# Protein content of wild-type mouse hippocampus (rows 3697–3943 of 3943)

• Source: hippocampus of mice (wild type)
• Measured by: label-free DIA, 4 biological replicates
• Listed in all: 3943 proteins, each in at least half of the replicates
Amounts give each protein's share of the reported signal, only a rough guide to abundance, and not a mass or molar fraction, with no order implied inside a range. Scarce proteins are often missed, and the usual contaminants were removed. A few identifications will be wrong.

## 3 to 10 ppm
{"Gene": "Ankrd29", "Description": "Ankyrin repeat domain 29"}
{"Gene": "Ccdc47", "Description": "PAT complex subunit CCDC47"}
{"Gene": "Cog3", "Description": "Conserved oligomeric Golgi complex subunit 3"}
{"Gene": "Eef1akmt1", "Description": "EEF1A lysine methyltransferase 1"}
{"Gene": "F8a1", "Description": "40-kDa huntingtin-associated protein"}
{"Gene": "Fbxo7", "Description": "F-box only protein 7"}
{"Gene": "Galt", "Description": "Galactose-1-phosphate uridylyltransferase"}
{"Gene": "Ireb2", "Description": "Iron-responsive element-binding protein 2"}
{"Gene": "Mon1a", "Description": "Vacuolar fusion protein MON1 homolog A"}
{"Gene": "Mta3", "Description": "Metastasis-associated protein MTA3"}
{"Gene": "Nup153", "Description": "Nuclear pore complex protein Nup153"}
{"Gene": "Nup88", "Description": "Nuclear pore complex protein Nup88"}
{"Gene": "Pfn3", "Description": "Profilin-3"}
{"Gene": "Rab28", "Description": "Ras-related protein Rab-28"}
{"Gene": "Rad21", "Description": "Double-strand-break repair protein rad21 homolog"}
{"Gene": "Rasa3", "Description": "Ras GTPase-activating protein 3"}
{"Gene": "Rrm2b", "Description": "Ribonucleoside-diphosphate reductase subunit M2 B"}
{"Gene": "Setd1a", "Description": "Histone-lysine N-methyltransferase SETD1A"}
{"Gene": "Sh3bp1", "Description": "SH3 domain-binding protein 1"}
{"Gene": "Sntb1", "Description": "Beta-1-syntrophin"}
{"Gene": "Spryd4", "Description": "SPRY domain-containing protein 4"}
{"Gene": "Stac2", "Description": "SH3 and cysteine-rich domain-containing protein 2"}
{"Gene": "Tmem163", "Description": "Transmembrane protein 163"}
{"Gene": "Tnrc6b", "Description": "Trinucleotide repeat-containing gene 6B protein"}
{"Gene": "Vezt", "Description": "Vezatin"}

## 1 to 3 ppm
{"Gene": "Ace", "Protein": "Angiotensin-converting enzyme"}
{"Gene": "Ache", "Protein": "Acetylcholinesterase"}
{"Gene": "Adgrb1", "Protein": "Adhesion G protein-coupled receptor B1"}
{"Gene": "Ago3", "Protein": "Protein argonaute-3"}
{"Gene": "Agtpbp1", "Protein": "Cytosolic carboxypeptidase 1"}
{"Gene": "Ankrd34a", "Protein": "Ankyrin repeat domain 34A"}
{"Gene": "Aplp1", "Protein": "Amyloid beta precursor like protein 1"}
{"Gene": "Ark2n", "Protein": "Protein ARK2N"}
{"Gene": "Arnt2", "Protein": "Aryl hydrocarbon receptor nuclear translocator 2"}
{"Gene": "Asb13", "Protein": "Ankyrin repeat and SOCS box protein 13"}
{"Gene": "Atg101", "Protein": "Autophagy-related protein 101"}
{"Gene": "Bbs2", "Protein": "BBSome complex member BBS2"}
{"Gene": "Bbs4", "Protein": "BBSome complex member BBS4"}
{"Gene": "Bin2", "Protein": "Bridging integrator 2"}
{"Gene": "Bod1l", "Protein": "Biorientation of chromosomes in cell division protein 1-like 1"}
{"Gene": "Bud31", "Protein": "Protein BUD31 homolog"}
{"Gene": "Cacna1e", "Protein": "Voltage-dependent R-type calcium channel subunit alpha-1E"}
{"Gene": "Cars2", "Protein": "Probable cysteine--tRNA ligase, mitochondrial"}
{"Gene": "Cavin1", "Protein": "Caveolae-associated protein 1"}
{"Gene": "Ccm2", "Protein": "Cerebral cavernous malformations protein 2 homolog"}
{"Gene": "Cep97", "Protein": "Centrosomal protein of 97 kDa"}
{"Gene": "Cfd", "Protein": "Complement factor D"}
{"Gene": "Chgb", "Protein": "Secretogranin-1"}
{"Gene": "Ciao3", "Protein": "Cytosolic iron-sulfur assembly component 3"}
{"Gene": "Cisd2", "Protein": "CDGSH iron-sulfur domain-containing protein 2"}
{"Gene": "Ckm", "Protein": "Creatine kinase M-type"}
{"Gene": "Cnot7", "Protein": "CCR4-NOT transcription complex subunit 7"}
{"Gene": "Cobll1", "Protein": "Cordon-bleu protein-like 1"}
{"Gene": "Cp", "Protein": "Ceruloplasmin"}
{"Gene": "Crebbp", "Protein": "Histone lysine acetyltransferase CREBBP"}
{"Gene": "Creld1", "Protein": "Protein disulfide isomerase Creld1"}
{"Gene": "Csnk1g1", "Protein": "Casein kinase I isoform gamma-1"}
{"Gene": "Cyp2d22", "Protein": "Cytochrome P450"}
{"Gene": "Dars2", "Protein": "Aspartate--tRNA ligase, mitochondrial"}
{"Gene": "Dbr1", "Protein": "Lariat debranching enzyme"}
{"Gene": "Dcaf5", "Protein": "DDB1- and CUL4-associated factor 5"}
{"Gene": "Ddx3y", "Protein": "ATP-dependent RNA helicase DDX3Y"}
{"Gene": "Dennd5a", "Protein": "DENN domain-containing protein 5A"}
{"Gene": "Depdc5", "Protein": "GATOR1 complex protein DEPDC5"}
{"Gene": "Dhps", "Protein": "Deoxyhypusine synthase"}
{"Gene": "Dnajc10", "Protein": "DnaJ homolog subfamily C member 10"}
{"Gene": "Dpf1", "Protein": "Zinc finger protein neuro-d4"}
{"Gene": "Dstyk", "Protein": "Dual serine/threonine and tyrosine protein kinase"}
{"Gene": "Egfr", "Protein": "Epidermal growth factor receptor"}
{"Gene": "Elp6", "Protein": "Elongator complex protein 6"}
{"Gene": "Emb", "Protein": "Embigin"}
{"Gene": "Emc1", "Protein": "ER membrane protein complex subunit 1"}
{"Gene": "Epha7", "Protein": "Ephrin type-A receptor 7"}
{"Gene": "F13a1", "Protein": "Coagulation factor XIII A chain"}
{"Gene": "F2", "Protein": "Prothrombin"}
{"Gene": "F3", "Protein": "Tissue factor"}
{"Gene": "Fam118a", "Protein": "Protein FAM118A"}
{"Gene": "Fam120c", "Protein": "Constitutive coactivator of PPAR-gamma-like protein 2"}
{"Gene": "Fam217b", "Protein": "Family with sequence similarity 217, member B"}
{"Gene": "Fbxo44", "Protein": "F-box only protein 44"}
{"Gene": "Fer", "Protein": "Tyrosine-protein kinase Fer"}
{"Gene": "Fermt3", "Protein": "Fermitin family homolog 3"}
{"Gene": "Foxk2", "Protein": "Forkhead box protein K2"}
{"Gene": "Frmpd4", "Protein": "FERM and PDZ domain-containing protein 4"}
{"Gene": "Gamt", "Protein": "Guanidinoacetate N-methyltransferase"}
{"Gene": "Gatb", "Protein": "Glutamyl-tRNA(Gln) amidotransferase subunit B, mitochondrial"}
{"Gene": "Gcat", "Protein": "2-amino-3-ketobutyrate coenzyme A ligase, mitochondrial"}
{"Gene": "Gemin5", "Protein": "Gem-associated protein 5"}
{"Gene": "Git2", "Protein": "ARF GTPase-activating protein GIT2"}
{"Gene": "Gnai3", "Protein": "Guanine nucleotide-binding protein G(i) subunit alpha-3"}
{"Gene": "Gnb4", "Protein": "Guanine nucleotide-binding protein subunit beta-4"}
{"Gene": "Gorab", "Protein": "RAB6-interacting golgin"}
{"Gene": "Gstm2", "Protein": "Glutathione S-transferase Mu 2"}
{"Gene": "Hacl1", "Protein": "2-hydroxyacyl-CoA lyase 1"}
{"Gene": "Hars2", "Protein": "Histidine--tRNA ligase, mitochondrial"}
{"Gene": "Hectd3", "Protein": "E3 ubiquitin-protein ligase HECTD3"}
{"Gene": "Herc1", "Protein": "HECT-type E3 ubiquitin transferase"}
{"Gene": "Hnrnpc", "Protein": "Heterogeneous nuclear ribonucleoproteins C1/C2"}
{"Gene": "Hnrnpr", "Protein": "Heterogeneous nuclear ribonucleoprotein Q"}
{"Gene": "Ica1l", "Protein": "Islet cell autoantigen 1-like protein"}
{"Gene": "Ints3", "Protein": "Integrator complex subunit 3"}
{"Gene": "Ip6k1", "Protein": "Inositol hexakisphosphate kinase 1"}
{"Gene": "Irf3", "Protein": "Interferon regulatory factor 3"}
{"Gene": "Itsn2", "Protein": "Intersectin-2"}
{"Gene": "Kifc2", "Protein": "Kinesin-like protein KIFC2"}
{"Gene": "Klhl11", "Protein": "Kelch-like protein 11"}
{"Gene": "Krt19", "Protein": "Keratin, type I cytoskeletal 19"}
{"Gene": "Larp4b", "Protein": "La-related protein 4B"}
{"Gene": "Lgi2", "Protein": "Leucine-rich repeat LGI family member 2"}
{"Gene": "Lnpep", "Protein": "Leucyl-cystinyl aminopeptidase"}
{"Gene": "Lonrf2", "Protein": "LON peptidase N-terminal domain and ring finger 2"}
{"Gene": "Lpin2", "Protein": "Phosphatidate phosphatase LPIN2"}
{"Gene": "Lrrfip2", "Protein": "Leucine-rich repeat flightless-interacting protein 2"}
{"Gene": "Lyst", "Protein": "Lysosomal-trafficking regulator"}
{"Gene": "Man2b2", "Protein": "Epididymis-specific alpha-mannosidase"}
{"Gene": "Map3k4", "Protein": "Mitogen-activated protein kinase kinase kinase 4"}
{"Gene": "Mars2", "Protein": "Methionine--tRNA ligase, mitochondrial"}
{"Gene": "Matn4", "Protein": "Matrilin-4"}
{"Gene": "Mettl1", "Protein": "tRNA (guanine-N(7)-)-methyltransferase"}
{"Gene": "Mib1", "Protein": "E3 ubiquitin-protein ligase MIB1"}
{"Gene": "Mios", "Protein": "GATOR2 complex protein MIOS"}
{"Gene": "Mkln1", "Protein": "Muskelin"}
{"Gene": "Mlst8", "Protein": "Target of rapamycin complex subunit LST8"}
{"Gene": "Mrps31", "Protein": "Small ribosomal subunit protein mS31"}
{"Gene": "Mrtfa", "Protein": "Myocardin-related transcription factor A"}
{"Gene": "Mtrex", "Protein": "Exosome RNA helicase MTR4"}
{"Gene": "Myo6", "Protein": "Unconventional myosin-VI"}
{"Gene": "Mzt2", "Protein": "Mitotic-spindle organizing protein 2"}
{"Gene": "N4bp1", "Protein": "NEDD4-binding protein 1"}
{"Gene": "Nckap1l", "Protein": "Nck-associated protein 1-like"}
{"Gene": "Ncoa1", "Protein": "Nuclear receptor coactivator 1"}
{"Gene": "Ndufaf5", "Protein": "Arginine-hydroxylase NDUFAF5, mitochondrial"}
{"Gene": "Ndufaf7", "Protein": "Protein arginine methyltransferase NDUFAF7, mitochondrial"}
{"Gene": "Nudt16", "Protein": "U8 snoRNA-decapping enzyme"}
{"Gene": "Nup133", "Protein": "Nuclear pore complex protein Nup133"}
{"Gene": "Nup205", "Protein": "Nucleoporin 205"}
{"Gene": "Nxn", "Protein": "Nucleoredoxin"}
{"Gene": "Odr4", "Protein": "Protein odr-4 homolog"}
{"Gene": "Palld", "Protein": "Palladin"}
{"Gene": "Pbx1", "Protein": "Pre-B-cell leukemia transcription factor 1"}
{"Gene": "Peak1", "Protein": "Inactive tyrosine-protein kinase PEAK1"}
{"Gene": "Pgm5", "Protein": "Phosphoglucomutase-like protein 5"}
{"Gene": "Phkg1", "Protein": "Phosphorylase b kinase gamma catalytic chain, skeletal muscle/heart isoform"}
{"Gene": "Pitpnm3", "Protein": "Membrane-associated phosphatidylinositol transfer protein 3"}
{"Gene": "Plekhf2", "Protein": "Pleckstrin homology domain-containing family F member 2"}
{"Gene": "Plekho2", "Protein": "Pleckstrin homology domain-containing family O member 2"}
{"Gene": "Plpp6", "Protein": "Polyisoprenoid diphosphate/phosphate phosphohydrolase PLPP6"}
{"Gene": "Poldip2", "Protein": "Polymerase delta-interacting protein 2"}
{"Gene": "Polr2a", "Protein": "DNA-directed RNA polymerase II subunit RPB1"}
{"Gene": "Polr2h", "Protein": "DNA-directed RNA polymerases I, II, and III subunit RPABC3"}
{"Gene": "Ppil3", "Protein": "Peptidyl-prolyl cis-trans isomerase-like 3"}
{"Gene": "Ppp1r14c", "Protein": "Protein phosphatase 1 regulatory subunit 14C"}
{"Gene": "Prmt7", "Protein": "Protein arginine N-methyltransferase 7"}
{"Gene": "Ptar1", "Protein": "Protein prenyltransferase alpha subunit repeat containing 1"}
{"Gene": "Pter", "Protein": "N-acetyltaurine hydrolase"}
{"Gene": "Ptpn1", "Protein": "Tyrosine-protein phosphatase non-receptor type 1"}
{"Gene": "Ptpn3", "Protein": "Tyrosine-protein phosphatase non-receptor type 3"}
{"Gene": "Q8WUR0", "Protein": "Protein C19orf12 homolog"}
{"Gene": "R3hdm1", "Protein": "R3H domain containing 1"}
{"Gene": "Rab31", "Protein": "Ras-related protein Rab-31"}
{"Gene": "Rasgrp1", "Protein": "RAS guanyl-releasing protein 1"}
{"Gene": "Scaf4", "Protein": "SR-related and CTD-associated factor 4"}
{"Gene": "Serpinh1", "Protein": "Serpin H1"}
{"Gene": "Sh3rf1", "Protein": "E3 ubiquitin-protein ligase SH3RF1"}
{"Gene": "Shank2", "Protein": "SH3 and multiple ankyrin repeat domains protein 2"}
{"Gene": "Shank3", "Protein": "SH3 and multiple ankyrin repeat domains protein 3"}
{"Gene": "Shpk", "Protein": "Sedoheptulokinase"}
{"Gene": "Sipa1l1", "Protein": "Signal-induced proliferation-associated 1-like protein 1"}
{"Gene": "Slc12a2", "Protein": "Solute carrier family 12 member 2"}
{"Gene": "Snx9", "Protein": "Sorting nexin-9"}
{"Gene": "Sod3", "Protein": "Extracellular superoxide dismutase [Cu-Zn]"}
{"Gene": "Sphkap", "Protein": "A-kinase anchor protein SPHKAP"}
{"Gene": "Spryd7", "Protein": "SPRY domain-containing protein 7"}
{"Gene": "Stk11", "Protein": "Serine/threonine-protein kinase STK11"}
{"Gene": "Syt5", "Protein": "Synaptotagmin-5"}
{"Gene": "Tamalin", "Protein": "General receptor for phosphoinositides 1-associated scaffold protein"}
{"Gene": "Taok3", "Protein": "Serine/threonine-protein kinase TAO3"}
{"Gene": "Tatdn1", "Protein": "Deoxyribonuclease TATDN1"}
{"Gene": "Tbc1d23", "Protein": "TBC1 domain family member 23"}
{"Gene": "Tbc1d8b", "Protein": "TBC1 domain family member 8B"}
{"Gene": "Tbrg4", "Protein": "FAST kinase domain-containing protein 4"}
{"Gene": "Tecpr2", "Protein": "Tectonin beta-propeller repeat containing 2"}
{"Gene": "Tfcp2", "Protein": "Alpha-globin transcription factor CP2"}
{"Gene": "Tfip11", "Protein": "Tuftelin-interacting protein 11"}
{"Gene": "Tfrc", "Protein": "Transferrin receptor protein 1"}
{"Gene": "Thbs4", "Protein": "Thrombospondin-4"}
{"Gene": "Tk2", "Protein": "Thymidine kinase 2, mitochondrial"}
{"Gene": "Tmem179", "Protein": "Transmembrane protein 179"}
{"Gene": "Tns1", "Protein": "Tensin-1"}
{"Gene": "Trim33", "Protein": "E3 ubiquitin-protein ligase TRIM33"}
{"Gene": "Trip11", "Protein": "Thyroid hormone receptor interactor 11"}
{"Gene": "Ttc4", "Protein": "Tetratricopeptide repeat protein 4"}
{"Gene": "Usp25", "Protein": "Ubiquitin carboxyl-terminal hydrolase 25"}
{"Gene": "Vps9d1", "Protein": "VPS9 domain-containing protein 1"}
{"Gene": "Wwc1", "Protein": "Protein KIBRA"}
{"Gene": "Zmpste24", "Protein": "CAAX prenyl protease 1 homolog"}
{"Gene": "Zswim8", "Protein": "Zinc finger SWIM domain-containing protein 8"}

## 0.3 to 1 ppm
{"Gene": "Acsl5", "Name": "Long-chain-fatty-acid--CoA ligase 5"}
{"Gene": "Anapc4", "Name": "Anaphase-promoting complex subunit 4"}
{"Gene": "Ap1s2", "Name": "AP-1 complex subunit sigma-2"}
{"Gene": "Arid1b", "Name": "AT-rich interactive domain-containing protein 1B"}
{"Gene": "Atf2", "Name": "Cyclic AMP-dependent transcription factor ATF-2"}
{"Gene": "Btaf1", "Name": "B-TFIID TATA-box binding protein associated factor 1"}
{"Gene": "C9orf72", "Name": "Guanine nucleotide exchange factor C9orf72 homolog"}
{"Gene": "Capn7", "Name": "Calpain-7"}
{"Gene": "Cc2d1b", "Name": "Coiled-coil and C2 domain-containing protein 1B"}
{"Gene": "Dcx", "Name": "Neuronal migration protein doublecortin"}
{"Gene": "Dis3", "Name": "Exosome complex exonuclease RRP44"}
{"Gene": "Gpld1", "Name": "Phosphatidylinositol-glycan-specific phospholipase D"}
{"Gene": "Gtf2b", "Name": "Transcription initiation factor IIB"}
{"Gene": "Helz", "Name": "Probable helicase with zinc finger domain"}
{"Gene": "Hivep2", "Name": "Transcription factor HIVEP2"}
{"Gene": "Hspa12b", "Name": "Heat shock 70 kDa protein 12B"}
{"Gene": "Hspa13", "Name": "Heat shock 70 kDa protein 13"}
{"Gene": "Htra1", "Name": "Serine protease HTRA1"}
{"Gene": "Ikbkb", "Name": "Inhibitor of nuclear factor kappa-B kinase subunit beta"}
{"Gene": "Itih4", "Name": "Inter alpha-trypsin inhibitor, heavy chain 4"}
{"Gene": "Lipa", "Name": "Lysosomal acid lipase/cholesteryl ester hydrolase"}
{"Gene": "Map3k7", "Name": "Mitogen-activated protein kinase kinase kinase 7"}
{"Gene": "Mpdz", "Name": "Multiple PDZ domain protein"}
{"Gene": "Mterf2", "Name": "Transcription termination factor 2, mitochondrial"}
{"Gene": "Mto1", "Name": "5-taurinomethyluridine-[tRNA] synthase subunit MTO1, mitochondrial"}
{"Gene": "Mtus2", "Name": "Microtubule-associated tumor suppressor candidate 2 homolog"}
{"Gene": "Ncor1", "Name": "Nuclear receptor corepressor 1"}
{"Gene": "Ndufb11", "Name": "NADH dehydrogenase [ubiquinone] 1 beta subcomplex subunit 11, mitochondrial"}
{"Gene": "Neu1", "Name": "Sialidase-1"}
{"Gene": "Nsdhl", "Name": "Sterol-4-alpha-carboxylate 3-dehydrogenase, decarboxylating"}
{"Gene": "Plek", "Name": "Pleckstrin"}
{"Gene": "Plxna1", "Name": "Plexin-A1"}
{"Gene": "Poglut1", "Name": "Protein O-glucosyltransferase 1"}
{"Gene": "Prex2", "Name": "Phosphatidylinositol 3,4,5-trisphosphate-dependent Rac exchanger 2 protein"}
{"Gene": "Rasa2", "Name": "Ras GTPase-activating protein 2"}
{"Gene": "Raver1", "Name": "Ribonucleoprotein PTB-binding 1"}
{"Gene": "Ripor2", "Name": "Rho family-interacting cell polarization regulator 2"}
{"Gene": "Srprb", "Name": "Signal recognition particle receptor subunit beta"}
{"Gene": "Ssr4", "Name": "Translocon-associated protein subunit delta"}
{"Gene": "Tbr1", "Name": "T-box brain protein 1"}
{"Gene": "Tex10", "Name": "Testis-expressed protein 10"}
{"Gene": "Tmed4", "Name": "Transmembrane emp24 domain-containing protein 4"}
{"Gene": "Unk", "Name": "RING finger protein unkempt homolog"}

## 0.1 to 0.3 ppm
{"Symbol": "Cptp", "Description": "Ceramide-1-phosphate transfer protein"}
{"Symbol": "Enpp5", "Description": "Ectonucleotide pyrophosphatase/phosphodiesterase family member 5"}
{"Symbol": "Evi5", "Description": "Ecotropic viral integration site 5 protein"}
{"Symbol": "Gabbr1", "Description": "Gamma-aminobutyric acid type B receptor subunit 1"}
{"Symbol": "Samd4b", "Description": "Protein Smaug homolog 2"}
{"Symbol": "Sorl1", "Description": "Sortilin-related receptor"}
{"Symbol": "Spata2l", "Description": "Spermatogenesis-associated protein 2-like protein"}